Title: Ing3, Inhibitor of growth protein 3, Rattus norvegicus

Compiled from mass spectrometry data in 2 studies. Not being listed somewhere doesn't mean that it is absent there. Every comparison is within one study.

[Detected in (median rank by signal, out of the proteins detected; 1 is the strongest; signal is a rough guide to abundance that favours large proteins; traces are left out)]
heart primordium — rank 4300 of 7200 (1 study)
INS-1E cells — rank 6300 of 10000 (1 study)

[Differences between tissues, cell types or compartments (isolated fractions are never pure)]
Rattus norvegicus INS-1E cells | membrane fraction vs total lysate | 1.7x higher (n=3)